# Nav1 Neuron navigator 1, Mus musculus

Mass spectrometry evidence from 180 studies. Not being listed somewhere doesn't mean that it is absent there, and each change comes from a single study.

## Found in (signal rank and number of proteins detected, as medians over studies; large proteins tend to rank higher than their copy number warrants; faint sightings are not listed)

- primary neurons | no. 760 of 9200 (1 study)
- cortical neurons (Mus musculus with West Nile virus) | no. 740 of 4800 (1 study)
- dorsal root ganglion | no. 1200 of 8800 (2 studies, 1100 to 1200)
- induced regulatory T cells | no. 860 of 3800 (1 study)
- cultured hippocampal neurons | no. 1100 of 4400 (1 study)
- MutuDC cells | no. 1300 of 6400 (1 study)
- MIN6 cells | no. 1500 of 8300 (1 study)
- hippocampal neurons | no. 1500 of 7300 (2 studies, 1000 to 1900)
- cortical neurons | no. 1400 of 5200 (8 studies, middle half 640 to 1800)
- embryo head | no. 1800 of 7400 (1 study)
- ML-1 cells | no. 1700 of 7000 (1 study)
- retinal progenitor cells | no. 1400 of 4700 (1 study)
- mixed forebrain culture | no. 1200 of 3300 (1 study)
- mast cells | no. 1800 of 6600 (1 study)
- cardiac outflow tract | no. 1800 of 6200 (1 study)
- E0771 cells | no. 1800 of 6000 (1 study)
- prefrontal cortex | no. 1900 of 6200 (3 studies, 1400 to 2500)
- neuroblastoma tumor | no. 2300 of 8200 (2 studies, 2100 to 2400)
- cortico-hippocampal neurons | no. 1700 of 3800 (1 study)
- neural stem cells | no. 2300 of 6200 (2 studies, 1900 to 2700)
- olfactory bulb | no. 2100 of 5200 (2 studies, 1800 to 2500)
- immortalized bone marrow-derived macrophages | no. 2000 of 4400 (1 study)
- hippocampus | no. 2300 of 5400 (22 studies, middle half 1700 to 2500)
- cerebral cortex | no. 2500 of 6300 (9 studies, middle half 1300 to 2800)
- neocortex | no. 2300 of 5100 (1 study)
- embryonic cerebral cortex | no. 2500 of 6200 (2 studies, 2200 to 2800)
- CGR8 cells | no. 2500 of 6000 (1 study)
- cancer-associated fibroblasts | no. 2500 of 5500 (1 study)
- head | no. 2500 of 5800 (1 study)
- posterior presomitic mesoderm | no. 2900 of 7400 (1 study)
- striatum | no. 2900 of 7200 (4 studies, 880 to 4200)
- brain | no. 2600 of 6000 (27 studies, middle half 1700 to 3300)
- thalamus | no. 3200 of 8800 (1 study)
- bone marrow-derived macrophages | no. 3000 of 7000 (2 studies, 2900 to 3200)
- frontal cortex | no. 2700 of 5400 (2 studies)
- somites | no. 3200 of 7500 (1 study)
- inhibitory forebrain neurons | no. 2300 of 3800 (1 study)
- NIH-3T3 cells | no. 3100 of 6200 (4 studies, 2900 to 4300)
- B16-F10 cells | no. 3400 of 7400 (1 study)
- anterior presomitic mesoderm | no. 3500 of 7500 (1 study)
- Neuro-2a cells | no. 3300 of 6900 (3 studies, 2400 to 4800)
- spinal cord neural stem cells | no. 2900 of 5400 (1 study)
- visceral adipose tissue | no. 3800 of 8700 (1 study)
- kidney | no. 4300 of 11000 (1 study)
- embryonic stem cells | no. 3200 of 5900 (14 studies, middle half 2700 to 3800)
- embryo | no. 3200 of 5700 (1 study)
- spleen | no. 3700 of 7400 (4 studies, 3000 to 5600)
- Ba/F3 cells | no. 3200 of 5700 (1 study)
- blood progenitor cells | no. 3900 of 8300 (1 study)
- liver | no. 4500 of 11000 (1 study)
- gonadal adipose tissue | no. 3500 of 6400 (1 study)
- cerebellum | no. 3600 of 6600 (3 studies, 2500 to 4200)
- cortex | no. 3300 of 5400 (2 studies, 2600 to 4000)
- heart | no. 3200 of 4900 (1 study)
- LLC cells | no. 3400 of 5500 (1 study)
- splenic red pulp macrophages | no. 3700 of 6400 (1 study)
- T cells | no. 4000 of 7400 (1 study)
- pancreatic islets | no. 4000 of 7200 (4 studies, 550 to 5600)
- muscle stem cells | no. 3900 of 6900 (1 study)
- hypothalamus | no. 3900 of 7100 (3 studies, 3900 to 4700)
- spinal cord | no. 3900 of 6900 (1 study)
- spermatogonia | no. 4000 of 7300 (1 study)
- subcutaneous white adipose tissue | no. 3800 of 6100 (1 study)
- gastruloids | no. 3600 of 5500 (1 study)
- retina | no. 4100 of 7300 (3 studies, 1100 to 4800)
- lung | no. 4400 of 8200 (2 studies, 4300 to 4500)
- subcutaneous adipose tissue | no. 4500 of 8700 (1 study)
- brain endothelial cells | no. 3700 of 5500 (1 study)
- brown adipose tissue | no. 4400 of 7900 (1 study)
- hepatoma cells | no. 4700 of 8600 (1 study)
- forebrain | no. 4500 of 7600 (1 study)
- C2C12 cells | no. 4400 of 7200 (1 study)
- Hepa 1-6 cells | no. 4700 of 7800 (1 study)
- gonadal white adipocytes | no. 4800 of 7600 (1 study)
- pancreatic cancer cells | no. 4700 of 7100 (1 study)
- stomach | no. 4800 of 7100 (1 study)
- glomeruli | no. 5900 of 9700 (1 study)
- IMG microglial cells | no. 5400 of 8100 (1 study)
- thoracic aorta | no. 5400 of 7900 (1 study)
- fibroblasts | no. 5400 of 7900 (1 study)

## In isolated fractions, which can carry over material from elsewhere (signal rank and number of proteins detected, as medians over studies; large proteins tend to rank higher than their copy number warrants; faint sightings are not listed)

- cerebral cortex, synaptoneurosomes | no. 610 of 8600 (1 study)
- hippocampus, synaptosomes | no. 840 of 4800 (1 study)
- cerebral cortex, synaptosomes | no. 890 of 4800 (1 study)
- frontal cortex, synaptosomes | no. 810 of 3000 (1 study)
- E0771 LM2 cells, plasma membrane | no. 910 of 3300 (1 study)
- brain, membranes | no. 1400 of 4600 (1 study)

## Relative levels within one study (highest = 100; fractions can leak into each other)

- brain 100, kidney 39, liver 34
- dorsal root ganglion 100, dorsal spinal cord 44, sciatic nerve 12
- fractions of neural stem cells: cytosol 100, whole 95, nucleus 40
- hippocampus 100, olfactory bulb 97, frontal cortex 79, septum 68, down to cerebellum 30

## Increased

- cytoplasmic fraction of bone marrow cells from INR leukemic mice co-cultured with bone marrow endothelial cells; Compound 27 Elovl1 inhibitor (5 days) vs vehicle: 1.6× (n=3)
- mouse embryonic stem cells (E14TG2a) differentiated towards epiblast-like cells; 24 h of epiblast-like cell induction vs untreated: 1.9× (n=4)
- mouse E14Tg2a embryonic stem cells; 2iL to serum/LIF for 1 day vs 2iL: quantified only in SL day 1 (n=3)
- mouse embryonic stem cell-derived gastruloids; 120 h vs 0 h: quantified only in 120 h (n=3)
- liver of male C57BL/6 mice; CCl4 vs olive oil control: 1.6× (n=3)
- mouse embryonic fibroblast (MEF) cells; osmotic stress (sucrose 450 mosm/L, 24 h) vs control medium, both mock transfected: 2.2× (n=5)
- spleen of C57BL/6J mice; 4 weeks vs 1 week of age: quantified only in 4 weeks (n=10)

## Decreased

- FACS-sorted blood progenitor cells from mice; GATA-2 -77 enhancer mutant vs wild type: 2.1× (n=3)
- brain of C57BL/6J mice; 4 weeks vs 1 week of age: 3.1× (n=9)
- C2C12 mouse myoblast cells; Zbed6 knockout vs wild type: 1.5×
- mouse embryonic fibroblasts and early iPSC colonies during reprogramming with Yamanaka factors; CYLD-deficient vs wild-type, day 3 of reprogramming: 1.8× (n=3)
- immortalized bone-marrow-derived macrophages from mice; Pam3CSK4 priming then transfected lipid IVa vs untreated: 1.7× (n=3)
- MutuDC dendritic cell line from mouse; CpG vs mock: 2.6× (n=3)

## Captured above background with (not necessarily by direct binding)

- immunoprecipitates from brain hemispheres of newborn (P0) mice; anti-MYT1L pull-down vs IgG control, in wild-type mice: quantified only in WT MYT1L IP (n=3)
- streptavidin pull-downs from brainstem of adult mice; TH-Cre;Rosa26-TurboID biotinylated-protein pull-down vs wild-type without TurboID: 2.3× (n=3)
- streptavidin pull-downs of biotinylated proteins from cultured mouse embryonic cortical neurons; Myc-BirA*-TRIM67 deltaRING pull-down vs Myc-BirA* alone: 2.3× (n=2)
- streptavidin pull-downs from L3-L5 dorsal root ganglia of adult mice fed biotin water; Advillin-Cre TurboID vs Cre-negative control, both given biotin water: quantified only in TurboID neurons (n=8)
- biotinylated proteins captured from hippocampal CA1 pyramidal neurons of mice; Homer1 intrabody-TurboID vs control TurboID: 4.1× (n=4)
- streptavidin pull-downs from somatosensory cortex of Tlx3-Cre mice (layer 5 IT neurons); PSD-targeted TurboID vs no TurboID: quantified only in Tlx3 PSD (n=2)
- streptavidin pull-downs from somatosensory cortex of Sim1-Cre mice (layer 5 PT neurons); PSD-targeted TurboID vs no TurboID: quantified only in Sim1 PSD (n=2)

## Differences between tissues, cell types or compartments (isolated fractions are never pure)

- Mus musculus; brain capillary fraction vs whole brain lysate: 2.2× lower (n=4)
- Mus musculus; isolated brain endothelial cells vs full brain tissue: 1.7× lower (n=4)
- Mus musculus; cerebellum vs frontal cortex: 2.6× lower (n=8)
- Mus musculus; dorsal spinal cord vs dorsal root ganglia: 2.2× lower (n=6)
- Mus musculus; kidney vs brain: 2.6× lower (n=2)
- Mus musculus; liver vs brain: 2.9× lower (n=2)
- mouse neural stem cells; nucleus vs whole cell input: 2.3× lower (n=4)
- mouse neural stem cells; nucleus vs cytosol: 2.6× lower (n=4)

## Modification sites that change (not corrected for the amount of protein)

- S1091 phosphorylation (Q8CH77): hippocampus of adult male C57BL/6N mice; pilocarpine-induced status epilepticus vs mock treatment, both 24 h after, diazepam given to both: 1.4× higher (n=4)
- S1179 phosphorylation (Q8CH77): cortex of 4-6 week-old mice; TrkC D240A;D242A knock-in vs wild type: 1.5× lower (n=4)
- S145 phosphorylation (Q8CH77): mouse Ba/F3 pro-B cells expressing JAK2; JAK2 V617F vs wild-type JAK2, both untreated: 1.8× lower (n=4)
- S145 phosphorylation (Q8CH77): mouse embryonic stem cells (E14TG2a) differentiated towards epiblast-like cells; 72 h of epiblast-like cell induction vs untreated: 3.4× lower (n=4)
- S145 phosphorylation (Q8CH77): mouse NIH3T3 cell clones stably expressing human Erk1; BVD-523 vs no inhibitor, Erk1 R84S, day 3: 3× lower (n=3)
- S145 phosphorylation (Q8CH77): mouse NMuMG mammary epithelial cells stably expressing the indicated construct; Fgfr2 lacking exon 18 vs full-length Fgfr2: 1.6× higher (n=4)
- S145 phosphorylation (Q8CH77): mouse NMuMG mammary epithelial cells stably expressing the indicated construct; Fgfr2 lacking exon 18 fused to Bicc1 vs full-length Fgfr2 fused to Bicc1: 1.6× higher (n=3)
- S148 phosphorylation (Q8CH77): quiescent primary lung fibroblasts from mice, grown to confluence in culture; 450 mOsm/l medium vs 350 mOsm/l control, both at 37 °C: 1.5× higher (n=2)
- S148 phosphorylation (Q8CH77): quiescent primary lung fibroblasts from mice, grown to confluence in culture; 32 °C vs 37 °C, both in 350 mOsm/l medium: 1.7× lower (n=2)
- S1824 phosphorylation (Q8CH77): ULK1/ULK2 double knockout mouse embryonic fibroblasts; HBSS starvation (1 h) vs fed DMEM, in ULK1-re-expressing cells: 2× higher (n=5)
- S197 phosphorylation (Q8CH77): mouse Ba/F3 pro-B cells expressing JAK2; JAK2 V617F vs wild-type JAK2, both untreated: 1.7× higher (n=4)
- S197 and/or S202 phosphorylation (Q8CH77): quiescent primary lung fibroblasts from mice, grown to confluence in culture; 450 mOsm/l medium vs 350 mOsm/l control, both at 37 °C: 1.5× higher (n=2)
- S197+S202 phosphorylation (Q8CH77): cortex of 4-6 week-old mice; TrkC D240A;D242A knock-in vs wild type: 1.4× higher (n=4)
- S202 phosphorylation (Q8CH77): mouse Ba/F3 pro-B cells expressing JAK2; JAK2 V617F vs wild-type JAK2, both untreated: 1.7× higher (n=4)
- S202 phosphorylation (Q8CH77): cortex of 4-6 week-old mice; TrkC D240A;D242A knock-in vs wild type: 1.3× higher (n=4)
- S21 phosphorylation (Q8CH77): mouse Ba/F3 pro-B cells expressing JAK2; JAK2 V617F vs wild-type JAK2, both untreated: 2.5× higher (n=4)
- S21 phosphorylation (Q8CH77): mouse embryonic stem cells (E14TG2a) differentiated towards epiblast-like cells; 24 h of epiblast-like cell induction vs untreated: 3.2× lower (n=4)
- S311 phosphorylation (Q8CH77): cultured hippocampal neurons from mouse embryos (DIV21); high KCl (56 mM, 5 min) vs low KCl (5.6 mM, 5 min): 2.1× lower (n=4)
- S314 phosphorylation (Q8CH77): cultured hippocampal neurons from mouse embryos (DIV21); high KCl (56 mM, 5 min) vs low KCl (5.6 mM, 5 min): 1.9× lower (n=4)
- S315 phosphorylation (Q8CH77): hippocampus of 4-week-old mice; TrkC D240A;D242A knock-in vs wild type: 1.4× higher (n=4)
- S380 phosphorylation (Q8CH77): mouse NIH3T3 cell clones stably expressing human Erk1; day 3 vs day 1 after plating, Erk1 R84S: 3.6× higher (n=3)
- S394 phosphorylation (Q8CH77): mouse 3T3-L1 adipocytes differentiated in culture; chronic insulin vs untreated, both insulin-stimulated: 1.9× higher (n=4)
- S394 phosphorylation (Q8CH77): mouse NMuMG mammary epithelial cells stably expressing the indicated construct; Fgfr2 lacking exon 18 overexpression vs GFP: 1.6× higher (n=4)
- S394 phosphorylation (Q8CH77): mouse NMuMG mammary epithelial cells stably expressing the indicated construct; Fgfr2 lacking exon 18 vs full-length Fgfr2: 1.7× higher (n=4)
- S394 phosphorylation (Q8CH77): mouse NMuMG mammary epithelial cells stably expressing the indicated construct; Fgfr2 lacking exon 18 fused to Bicc1 vs full-length Fgfr2 fused to Bicc1: 1.6× higher (n=3)
- S455 phosphorylation (Q8CH77): quiescent primary lung fibroblasts from mice, grown to confluence in culture; 450 mOsm/l medium vs 350 mOsm/l control, both at 37 °C: 2.3× higher (n=2)
- S455 phosphorylation (Q8CH77): mouse NIH3T3 cell clones stably expressing human Erk1; day 3 vs day 1 after plating, Erk1 R84H: 7.5× lower (n=3)
- S455 phosphorylation (Q8CH77): mouse NIH3T3 cell clones stably expressing human Erk1; BVD-523 vs no inhibitor, wild-type Erk1, day 3: 5× lower (n=3)
- S510 phosphorylation (Q8CH77): mouse NIH3T3 cell clones stably expressing human Erk1; day 3 vs day 1 after plating, Erk1 R84H: 2.3× lower (n=3)
- S728 phosphorylation (Q8CH77): cultured hippocampal neurons from mouse embryos (DIV21); high KCl (56 mM, 5 min) vs low KCl (5.6 mM, 5 min): 2.2× lower (n=4)
- S74 phosphorylation (Q8CH77): cortex of 4-6 week-old mice; TrkC D240A;D242A knock-in vs wild type: 1.4× higher (n=4)
- S756 phosphorylation (Q8CH77): cortex of 4-6 week-old mice; TrkC D240A;D242A knock-in vs wild type: 1.4× higher (n=4)
- S756 phosphorylation (Q8CH77): cultured hippocampal neurons from mouse embryos (DIV21); high KCl (56 mM, 5 min) vs low KCl (5.6 mM, 5 min): 1.4× lower (n=4)
- S759 phosphorylation (Q8CH77): mouse Ba/F3 pro-B cells expressing JAK2; ruxolitinib and EPO vs EPO alone, wild-type JAK2: 1.5× higher (n=4)
- S759 phosphorylation (Q8CH77): mouse Ba/F3 pro-B cells expressing JAK2 V617F; Ybx1 shRNA knockdown vs non-targeting shRNA: 1.9× higher (n=4)
- S759 phosphorylation (Q8CH77): mouse Ba/F3 cells expressing FLT3-ITD with the insertion in the juxtamembrane domain; quizartinib (24 h) vs untreated: 1.6× lower (n=4)
- S762 phosphorylation (Q8CH77): mouse 3T3-L1 adipocytes differentiated in culture; chronic insulin vs untreated, both insulin-stimulated: 1.7× higher (n=4)
- S762 phosphorylation (Q8CH77): mouse Ba/F3 pro-B cells expressing JAK2; EPO vs untreated, wild-type JAK2: 1.9× lower (n=4)
- S762 phosphorylation (Q8CH77): mouse Ba/F3 pro-B cells expressing JAK2 V617F; Ybx1 shRNA knockdown vs non-targeting shRNA: 2.3× higher (n=4)
- S762 phosphorylation (Q8CH77): mouse NMuMG mammary epithelial cells stably expressing the indicated construct; Fgfr2 lacking exon 18 overexpression vs GFP: 2× higher (n=4)
- S762 phosphorylation (Q8CH77): mouse NMuMG mammary epithelial cells stably expressing the indicated construct; Fgfr2 lacking exon 18 vs full-length Fgfr2: 1.7× higher (n=4)
- S762 phosphorylation (Q8CH77): mouse NMuMG mammary epithelial cells stably expressing the indicated construct; Fgfr2 lacking exon 18 fused to Bicc1 vs full-length Fgfr2 fused to Bicc1: 1.7× higher (n=3)
- S808 phosphorylation (UID39435): mouse IB10 embryonic stem cells; 1 Gy X-rays vs unirradiated, 5 min after irradiation: 3.5× lower (n=6)
- S810 phosphorylation (Q8CH77): mouse 3T3-L1 adipocytes differentiated in culture; chronic insulin vs untreated, both insulin-stimulated: 1.6× higher (n=4)
- S810 phosphorylation (Q8CH77): mouse 3T3-L1 adipocytes differentiated in culture; antimycin A vs untreated, both insulin-stimulated: 1.8× lower (n=4)
- S810 phosphorylation (Q8CH77): mouse 3T3-L1 adipocytes differentiated in culture; antimycin A vs untreated, both unstimulated: 2× lower (n=4)
- S810 phosphorylation (UID39436): mouse IB10 embryonic stem cells; 1 Gy X-rays vs unirradiated, 5 min after irradiation: 3.6× lower (n=6)
- S810 phosphorylation (Q8CH77): mouse NIH3T3 cell clones stably expressing human Erk1; BVD-523 vs no inhibitor, wild-type Erk1, day 3: 8.3× lower (n=3)
- S810 phosphorylation (Q8CH77): mouse NIH3T3 cell clones stably expressing human Erk1; BVD-523 vs no inhibitor, Erk1 R84S, day 3: 6.8× lower (n=3)
- S93 phosphorylation (Q8CH77): mouse Ba/F3 pro-B cells expressing JAK2 V617F; MEK inhibitor vs DMSO: 2.2× higher (n=4)
- S93 phosphorylation (Q8CH77): mouse NIH3T3 cell clones stably expressing human Erk1; BVD-523 vs no inhibitor, Erk1 R84S, day 3: 2.3× lower (n=3)
- S952 phosphorylation (Q8CH77): cultured hippocampal neurons from mouse embryos (DIV21); high KCl (56 mM, 5 min) vs low KCl (5.6 mM, 5 min): 1.4× higher (n=4)
- T940 phosphorylation (Q8CH77): cortex of 4-6 week-old mice; TrkC D240A;D242A knock-in vs wild type: 1.4× higher (n=4)
- T940 phosphorylation (Q8CH77): hippocampus of 4-week-old mice; TrkC D240A;D242A knock-in vs wild type: 1.7× higher (n=4)
- Y489 phosphotyrosine (Q8CH77): mouse NMuMG mammary epithelial cells stably expressing the indicated construct; Fgfr2 lacking exon 18 vs full-length Fgfr2: 1.6× higher (n=3)
- Y610 phosphotyrosine (Q8CH77): mouse NMuMG mammary epithelial cells stably expressing the indicated construct; Fgfr2 lacking exon 18 vs full-length Fgfr2: 3.7× lower (n=3)